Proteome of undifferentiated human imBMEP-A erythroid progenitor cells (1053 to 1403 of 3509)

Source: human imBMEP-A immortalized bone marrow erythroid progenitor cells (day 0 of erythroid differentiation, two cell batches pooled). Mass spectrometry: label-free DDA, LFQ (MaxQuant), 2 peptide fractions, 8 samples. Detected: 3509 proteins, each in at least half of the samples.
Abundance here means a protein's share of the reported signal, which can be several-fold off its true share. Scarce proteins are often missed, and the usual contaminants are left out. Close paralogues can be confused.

gene	name	amount (%)
RAB21	Ras-related protein Rab-21	0.016
CPVL	Probable serine carboxypeptidase CPVL	0.016
NLE1	Notchless protein homolog 1	0.016
GRWD1	Glutamate-rich WD repeat-containing protein 1	0.016
REPS1	RalBP1-associated Eps domain-containing protein 1	0.016
CTTN	Src substrate cortactin	0.016
PRKCSH	Glucosidase 2 subunit beta	0.016
TRMT1	tRNA (guanine(26)-N(2))-dimethyltransferase	0.016
THOC3	THO complex subunit 3	0.016
DCUN1D1	DCN1-like protein 1	0.016
THG1L	Probable tRNA(His) guanylyltransferase	0.015
RECQL	ATP-dependent DNA helicase Q1	0.015
UPF1	Regulator of nonsense transcripts 1	0.015
PML	Protein PML	0.015
CRYZ	Quinone oxidoreductase	0.015
MAP2K1	Dual specificity mitogen-activated protein kinase kinase 1	0.015
GYG1	Glycogenin-1	0.015
U2SURP	U2 snRNP-associated SURP motif-containing protein	0.015
EXOSC10	Exosome complex component 10	0.015
CIAO1	Probable cytosolic iron-sulfur protein assembly protein CIAO1	0.015
ME2	NAD-dependent malic enzyme, mitochondrial	0.015
RAE1	mRNA export factor RAE1	0.015
MRPS22	Small ribosomal subunit protein mS22	0.015
PMPCA	Mitochondrial-processing peptidase subunit alpha	0.015
CSDE1	Cold shock domain-containing protein E1	0.015
PSPC1	Paraspeckle component 1	0.015
EFHD2	EF-hand domain-containing protein D2	0.015
MOGS	Mannosyl-oligosaccharide glucosidase	0.015
CTBP1	C-terminal-binding protein 1	0.015
RFC5	Replication factor C subunit 5	0.015
B4DLN1	Mitochondrial dicarboxylate carrier	0.015
SUPT4H1	Transcription elongation factor SPT4	0.015
RPF2	Ribosome production factor 2 homolog	0.015
PPP2R2A	Serine/threonine-protein phosphatase 2A 55 kDa regulatory subunit B alpha isoform	0.015
ADISSP	Adipose-secreted signaling protein	0.015
HDAC2	Histone deacetylase 2	0.015
LRRC47	Leucine-rich repeat-containing protein 47	0.015
FAHD2A	Oxaloacetate tautomerase FAHD2A, mitochondrial	0.015
FGD3	FYVE, RhoGEF and PH domain-containing protein 3	0.015
ARPC5	Actin-related protein 2/3 complex subunit 5	0.015
DSTN	Destrin	0.015
TBL3	Transducin beta-like protein 3	0.015
CKMT1A	Creatine kinase U-type, mitochondrial	0.015
APMAP	Adipocyte plasma membrane-associated protein	0.015
UTP15	U3 small nucleolar RNA-associated protein 15 homolog	0.015
VAT1	Synaptic vesicle membrane protein VAT-1 homolog	0.015
NTMT1	N-terminal Xaa-Pro-Lys N-methyltransferase 1	0.015
MAPK1	Mitogen-activated protein kinase 1	0.015
DNAJA4	DnaJ homolog subfamily A member 4	0.015
ACTR1A	Alpha-centractin	0.015
SLC25A21	Mitochondrial 2-oxodicarboxylate carrier	0.015
PRPF31	U4/U6 small nuclear ribonucleoprotein Prp31	0.015
SNRPF	Small nuclear ribonucleoprotein F	0.015
MAP2K3	Dual specificity mitogen-activated protein kinase kinase 3	0.015
SERPINH1	Serpin H1	0.015
UBFD1	Ubiquitin domain-containing protein UBFD1	0.015
RGS10	Regulator of G-protein signaling 10	0.014
PNN	Pinin	0.014
FTL	Ferritin light chain	0.014
UBE2O	(E3-independent) E2 ubiquitin-conjugating enzyme	0.014
SLC16A1	Monocarboxylate transporter 1	0.014
SRP54	Signal recognition particle subunit SRP54	0.014
SCAMP1	Secretory carrier-associated membrane protein 1	0.014
GNPDA2	Glucosamine-6-phosphate deaminase 2	0.014
CD36	Platelet glycoprotein 4	0.014
CAP1	Adenylyl cyclase-associated protein 1	0.014
GFM1	Elongation factor G, mitochondrial	0.014
PPME1	Protein phosphatase methylesterase 1	0.014
MAP3K14	Mitogen-activated protein kinase kinase kinase 14	0.014
MRE11	Double-strand break repair protein MRE11	0.014
ENY2	Transcription and mRNA export factor ENY2	0.014
DDOST	Dolichyl-diphosphooligosaccharide--protein glycosyltransferase 48 kDa subunit	0.014
MRPS27	Small ribosomal subunit protein mS27	0.014
FLNB	Filamin-B	0.014
JPT2	Jupiter microtubule associated homolog 2	0.014
ZC3H15	Zinc finger CCCH domain-containing protein 15	0.014
RBM10	RNA-binding protein 10	0.014
NLN	Neurolysin, mitochondrial	0.014
WDR18	WD repeat-containing protein 18	0.014
MFAP1	Microfibrillar-associated protein 1	0.014
SDE2	Splicing regulator SDE2	0.014
CDC5L	Cell division cycle 5-like protein	0.014
BAG6	Large proline-rich protein BAG6	0.014
DHFR	Dihydrofolate reductase	0.014
ARCN1	Coatomer subunit delta	0.014
C9orf78	Splicing factor C9orf78	0.014
PLRG1	Pleiotropic regulator 1	0.014
CSK	Tyrosine-protein kinase CSK	0.014
CRTAP	Cartilage-associated protein	0.014
LYAR	Cell growth-regulating nucleolar protein	0.014
EXOSC4	Exosome complex component RRP41	0.014
COPA	Coatomer subunit alpha	0.014
SART1	U4/U6.U5 tri-snRNP-associated protein 1	0.014
RAD50	DNA repair protein RAD50	0.014
LSM2	U6 snRNA-associated Sm-like protein LSm2	0.014
RAC2	Ras-related C3 botulinum toxin substrate 2	0.014
NOL10	Nucleolar protein 10	0.014
G6PD	Glucose-6-phosphate 1-dehydrogenase	0.014
MRPS2	Small ribosomal subunit protein uS2m	0.014
PDCD11	Protein RRP5 homolog	0.014
MRPS34	Small ribosomal subunit protein mS34	0.014
PRPSAP2	Phosphoribosyl pyrophosphate synthase-associated protein 2	0.014
TOP1	DNA topoisomerase 1	0.014
SRSF10	Serine/arginine-rich splicing factor 10	0.014
ITPA	Inosine triphosphate pyrophosphatase	0.014
ISOC1	Isochorismatase domain-containing protein 1	0.014
MRPL3	Large ribosomal subunit protein uL3m	0.013
RBM4	RNA-binding protein 4	0.013
SUPV3L1	ATP-dependent RNA helicase SUPV3L1, mitochondrial	0.013
DNAJB1	DnaJ homolog subfamily B member 1	0.013
NUDT4B	Diphosphoinositol polyphosphate phosphohydrolase NUDT4B	0.013
SH3GLB1	Endophilin-B1	0.013
RAB14	Ras-related protein Rab-14	0.013
IQSEC1	IQ motif and SEC7 domain-containing protein 1	0.013
MPP1	55 kDa erythrocyte membrane protein	0.013
COQ6	Ubiquinone biosynthesis monooxygenase COQ6, mitochondrial	0.013
ATP2A2	Sarcoplasmic/endoplasmic reticulum calcium ATPase 2	0.013
DNM1L	Dynamin-1-like protein	0.013
CSTF1	Cleavage stimulation factor subunit 1	0.013
PSIP1	PC4 and SFRS1-interacting protein	0.013
COPS6	COP9 signalosome complex subunit 6	0.013
FXR1	RNA-binding protein FXR1	0.013
UTP3	Something about silencing protein 10	0.013
ARMC6	Armadillo repeat-containing protein 6	0.013
NAA50	N-alpha-acetyltransferase 50	0.013
COPG1	Coatomer subunit gamma-1	0.013
IMPDH1	Inosine-5'-monophosphate dehydrogenase 1	0.013
DNM2	Dynamin-2	0.013
EXOSC7	Exosome complex component RRP42	0.013
IGF2BP2	Insulin-like growth factor 2 mRNA-binding protein 2	0.013
PRPF38A	Pre-mRNA-splicing factor 38A	0.013
GNG5	Guanine nucleotide-binding protein G(I)/G(S)/G(O) subunit gamma-5	0.013
SON	Protein SON	0.013
DNAAF5	Dynein axonemal assembly factor 5	0.013
LYPLA1	Acyl-protein thioesterase 1	0.013
MSH6	DNA mismatch repair protein Msh6	0.013
NDUFB5	NADH dehydrogenase [ubiquinone] 1 beta subcomplex subunit 5, mitochondrial	0.013
SRP68	Signal recognition particle subunit SRP68	0.013
HDAC1	Histone deacetylase 1	0.013
NDUFB10	NADH dehydrogenase [ubiquinone] 1 beta subcomplex subunit 10	0.013
PPP1CC	Serine/threonine-protein phosphatase PP1-gamma catalytic subunit	0.013
HGS	Hepatocyte growth factor-regulated tyrosine kinase substrate	0.013
WDR3	WD repeat-containing protein 3	0.013
RPL7L1	Ribosomal protein uL30-like	0.013
LMAN2	Vesicular integral-membrane protein VIP36	0.013
M6PR	Cation-dependent mannose-6-phosphate receptor	0.013
CELF1	CUGBP Elav-like family member 1	0.013
GNB1	Guanine nucleotide-binding protein G(I)/G(S)/G(T) subunit beta-1	0.013
AKR1B1	Aldo-keto reductase family 1 member B1	0.013
RRP1	Ribosomal RNA processing protein 1 homolog A	0.013
ATP6V1B2	V-type proton ATPase subunit B, brain isoform	0.013
PREP	Prolyl endopeptidase	0.013
SEC22B	Vesicle-trafficking protein SEC22b	0.013
CCDC43	Coiled-coil domain-containing protein 43	0.013
NSA2	Ribosome biogenesis protein NSA2 homolog	0.013
MYDGF	Myeloid-derived growth factor	0.013
DENR	Density-regulated protein	0.013
WDR82	WD repeat-containing protein 82	0.013
RHOG	Rho-related GTP-binding protein RhoG	0.013
TSFM	Elongation factor Ts, mitochondrial	0.013
SLC1A5	Neutral amino acid transporter B(0)	0.013
CEBPZ	CCAAT/enhancer-binding protein zeta	0.013
CCDC12	Coiled-coil domain-containing protein 12	0.013
DPH5	Diphthine methyl ester synthase	0.013
GCC1	GRIP and coiled-coil domain-containing protein 1	0.013
TBCB	Tubulin-folding cofactor B	0.012
ACY1	Aminoacylase-1	0.012
DHODH	Dihydroorotate dehydrogenase (quinone), mitochondrial	0.012
TMEM33	Transmembrane protein 33	0.012
KPNA2	Importin subunit alpha-1	0.012
RAVER1	Ribonucleoprotein PTB-binding 1	0.012
UGGT1	UDP-glucose:glycoprotein glucosyltransferase 1	0.012
SAR1A	Small COPII coat GTPase SAR1A	0.012
TBL1XR1	F-box-like/WD repeat-containing protein TBL1XR1	0.012
SRPRB	Signal recognition particle receptor subunit beta	0.012
IGF2BP3	Insulin-like growth factor 2 mRNA-binding protein 3	0.012
ELAC2	Zinc phosphodiesterase ELAC protein 2	0.012
DNAJA1	DnaJ homolog subfamily A member 1	0.012
ATP5PD	ATP synthase peripheral stalk subunit d, mitochondrial	0.012
SUGT1	Protein SGT1 homolog	0.012
CHMP2A	Charged multivesicular body protein 2a	0.012
PLCH1	1-phosphatidylinositol 4,5-bisphosphate phosphodiesterase eta-1	0.012
PPP4R3A	Serine/threonine-protein phosphatase 4 regulatory subunit 3A	0.012
TMX1	Thioredoxin-related transmembrane protein 1	0.012
TMED9	Transmembrane emp24 domain-containing protein 9	0.012
FKBP11	Peptidyl-prolyl cis-trans isomerase FKBP11	0.012
AGFG1	Arf-GAP domain and FG repeat-containing protein 1	0.012
VPS26A	Vacuolar protein sorting-associated protein 26A	0.012
STUB1	E3 ubiquitin-protein ligase CHIP	0.012
TMPO	Lamina-associated polypeptide 2, isoform alpha	0.012
YY1	Transcriptional repressor protein YY1	0.012
OXCT1	Succinyl-CoA:3-ketoacid coenzyme A transferase 1, mitochondrial	0.012
MEMO1	Protein MEMO1	0.012
ATP6V1G1	V-type proton ATPase subunit G 1	0.012
BMS1	Ribosome biogenesis protein BMS1 homolog	0.012
RBMY1C/RBMY1A1/RBMY1F/…	RNA-binding motif protein, Y chromosome, family 1 member C	0.012
WDR75	WD repeat-containing protein 75	0.012
DBNL	Drebrin-like protein	0.012
MPHOSPH10	U3 small nucleolar ribonucleoprotein protein MPP10	0.012
DCTN1	Dynactin subunit 1	0.012
CTH	Cystathionine gamma-lyase	0.012
RIOK3	Serine/threonine-protein kinase RIO3	0.012
SDF2L1	Stromal cell-derived factor 2-like protein 1	0.012
ANXA11	Annexin A11	0.012
LARP7	La-related protein 7	0.012
G3BP2	Ras GTPase-activating protein-binding protein 2	0.012
MAK16	Protein MAK16 homolog	0.012
HBS1L	HBS1-like protein	0.012
POLR2H	DNA-directed RNA polymerases I, II, and III subunit RPABC3	0.012
TMED2	Transmembrane emp24 domain-containing protein 2	0.012
TSPO	Translocator protein	0.012
TMEM70	Transmembrane protein 70, mitochondrial	0.012
DCTN3	Dynactin subunit 3	0.012
PIN1	Peptidyl-prolyl cis-trans isomerase NIMA-interacting 1	0.012
THUMPD1	THUMP domain-containing protein 1	0.012
LRPAP1	Alpha-2-macroglobulin receptor-associated protein	0.012
GET4	Golgi to ER traffic protein 4 homolog	0.012
PSMG2	Proteasome assembly chaperone 2	0.012
TRIP6	Thyroid receptor-interacting protein 6	0.012
XPOT	Exportin-T	0.012
TEX10	Testis-expressed protein 10	0.012
ARL8B	ADP-ribosylation factor-like protein 8B	0.011
UBAP2	Ubiquitin-associated protein 2	0.011
ADD1	Alpha-adducin	0.011
RAB2A	Ras-related protein Rab-2A	0.011
SHMT1	Serine hydroxymethyltransferase, cytosolic	0.011
DNAJC11	DnaJ homolog subfamily C member 11	0.011
NOL11	Nucleolar protein 11	0.011
UAP1	UDP-N-acetylhexosamine pyrophosphorylase	0.011
PUS1	Pseudouridylate synthase 1 homolog	0.011
CRKL	Crk-like protein	0.011
SLTM	SAFB-like transcription modulator	0.011
DDX47	Probable ATP-dependent RNA helicase DDX47	0.011
TSNAX	Translin-associated protein X	0.011
PDCD10	Programmed cell death protein 10	0.011
TSPY9/TSPY10/TSPY8/…	Testis-specific Y-encoded protein 9	0.011
GTF2B	Transcription initiation factor IIB	0.011
XRN2	5'-3' exoribonuclease 2	0.011
RBM17	Splicing factor 45	0.011
OGA	Protein O-GlcNAcase	0.011
GSTK1	Glutathione S-transferase kappa 1	0.011
CD44	CD44 antigen	0.011
MTCH2	Mitochondrial carrier homolog 2	0.011
RPUSD2	Pseudouridylate synthase RPUSD2	0.011
CUL2	Cullin-2	0.011
NDUFA2	NADH dehydrogenase [ubiquinone] 1 alpha subcomplex subunit 2	0.011
CUL4A	Cullin-4A	0.011
YTHDF2	YTH domain-containing family protein 2	0.011
ACOT7	Cytosolic acyl coenzyme A thioester hydrolase	0.011
PYCR3	Pyrroline-5-carboxylate reductase 3	0.011
MYC	Myc proto-oncogene protein	0.011
HMGCL	Hydroxymethylglutaryl-CoA lyase, mitochondrial	0.011
MRRF	Ribosome-recycling factor, mitochondrial	0.011
SNRNP40	U5 small nuclear ribonucleoprotein 40 kDa protein	0.011
TSR1	Pre-rRNA-processing protein TSR1 homolog	0.011
ERO1A	ERO1-like protein alpha	0.011
CISD1	CDGSH iron-sulfur domain-containing protein 1	0.011
RPRD1B	Regulation of nuclear pre-mRNA domain-containing protein 1B	0.011
IWS1	Protein IWS1 homolog	0.011
PPP5C	Serine/threonine-protein phosphatase 5	0.011
BCAT2	Branched-chain-amino-acid aminotransferase, mitochondrial	0.011
DARS2	Aspartate--tRNA ligase, mitochondrial	0.011
CHMP1A	Charged multivesicular body protein 1a	0.011
EXOSC3	Exosome complex component RRP40	0.011
SEC61A1/SEC61A2	Protein transport protein Sec61 subunit alpha isoform 1	0.011
GRSF1	G-rich sequence factor 1	0.011
NDUFA9	NADH dehydrogenase [ubiquinone] 1 alpha subcomplex subunit 9, mitochondrial	0.011
NUP37	Nucleoporin Nup37	0.011
GALK1	Galactokinase	0.011
EHD1	EH domain-containing protein 1	0.011
NSF	Vesicle-fusing ATPase	0.011
PURB	Transcriptional regulator protein Pur-beta	0.011
PPP1R8	Nuclear inhibitor of protein phosphatase 1	0.01
NUSAP1	Nucleolar and spindle-associated protein 1	0.01
SH3GLB2	Endophilin-B2	0.01
HTRA2	Serine protease HTRA2, mitochondrial	0.01
NUDT1	Oxidized purine nucleoside triphosphate hydrolase	0.01
PNPO	Pyridoxine-5'-phosphate oxidase	0.01
HK1	Hexokinase-1	0.01
NGDN	Neuroguidin	0.01
ACOX1	Peroxisomal acyl-coenzyme A oxidase 1	0.01
RIC8A	Chaperone Ric-8A	0.01
TRIM27	Zinc finger protein RFP	0.01
ATP1B3	Sodium/potassium-transporting ATPase subunit beta-3	0.01
SELENOH	Selenoprotein H	0.01
PIN4	Peptidyl-prolyl cis-trans isomerase NIMA-interacting 4	0.01
UBA3	NEDD8-activating enzyme E1 catalytic subunit	0.01
MRPS18B	Small ribosomal subunit protein mS40	0.01
C11orf68	UPF0696 protein C11orf68	0.01
TRMT6	tRNA (adenine(58)-N(1))-methyltransferase non-catalytic subunit TRM6	0.01
PTGES3	Prostaglandin E synthase 3	0.01
CBR4	3-oxoacyl-[acyl-carrier-protein] reductase	0.01
GBA1	Lysosomal acid glucosylceramidase	0.01
SET/SETSIP	Protein SET	0.01
CCDC25	Coiled-coil domain-containing protein 25	0.01
NIFK	MKI67 FHA domain-interacting nucleolar phosphoprotein	0.01
RSU1	Ras suppressor protein 1	0.01
DNAJC7	DnaJ homolog subfamily C member 7	0.01
MCTS1	Malignant T-cell-amplified sequence 1	0.01
EMD	Emerin	0.01
RBM34	RNA-binding protein 34	0.01
ELP2	Elongator complex protein 2	0.01
CD2AP	CD2-associated protein	0.01
NUP50	Nuclear pore complex protein Nup50	0.01
RAB1B	Ras-related protein Rab-1B	0.01
CAB39	Calcium-binding protein 39	0.01
DAP3	Small ribosomal subunit protein mS29	0.01
WDR74	WD repeat-containing protein 74	0.01
MTX2	Metaxin-2	0.01
NCAPH	Condensin complex subunit 2	0.01
SURF6	Surfeit locus protein 6	0.01
SPCS3	Signal peptidase complex subunit 3	0.01
GMNN	Geminin	0.01
SMS	Spermine synthase	0.01
FAM50A	Protein FAM50A	0.01
MYG1	MYG1 exonuclease	0.01
NDUFB6	NADH dehydrogenase [ubiquinone] 1 beta subcomplex subunit 6	0.01
MRPL2	Large ribosomal subunit protein uL2m	0.01
ACTR3	Actin-related protein 3	0.01
UBE3A	Ubiquitin-protein ligase E3A	0.01
MTA2	Metastasis-associated protein MTA2	0.01
SNX5	Sorting nexin-5	0.0099
CZIB	CXXC motif containing zinc binding protein	0.0099
TRIM25	E3 ubiquitin/ISG15 ligase TRIM25	0.0099
MLH1	DNA mismatch repair protein Mlh1	0.0099
ESF1	ESF1 homolog	0.0099
ABCF1	ATP-binding cassette sub-family F member 1	0.0099
PDHX	Pyruvate dehydrogenase protein X component, mitochondrial	0.0099
LANCL2	LanC-like protein 2	0.0099
BPGM	Bisphosphoglycerate mutase	0.0098
PMVK	Phosphomevalonate kinase	0.0098
HEBP1	Heme-binding protein 1	0.0098
DHRS4	Dehydrogenase/reductase SDR family member 4	0.0098
SAFB2	Scaffold attachment factor B2	0.0098
DBT	Lipoamide acyltransferase component of branched-chain alpha-keto acid dehydrogenase complex, mitochondrial	0.0098
HNRNPUL1	Heterogeneous nuclear ribonucleoprotein U-like protein 1	0.0098
GTF2F1	General transcription factor IIF subunit 1	0.0098
DDX56	Probable ATP-dependent RNA helicase DDX56	0.0098
CBR1	Carbonyl reductase [NADPH] 1	0.0098
PDE12	2',5'-phosphodiesterase 12	0.0098
SNCA	Alpha-synuclein	0.0098
PTGES2	Prostaglandin E synthase 2	0.0098
KRI1	Protein KRI1 homolog	0.0098
HDDC2	5'-deoxynucleotidase HDDC2	0.0098
MARCKSL1	MARCKS-related protein	0.0098
ADAR	Double-stranded RNA-specific adenosine deaminase	0.0098
MAP2K2	Dual specificity mitogen-activated protein kinase kinase 2	0.0097
EPB41L2	Band 4.1-like protein 2	0.0097
POLR2A	DNA-directed RNA polymerase II subunit RPB1	0.0097
CREB1	Cyclic AMP-responsive element-binding protein 1	0.0097
CSTF3	Cleavage stimulation factor subunit 3	0.0097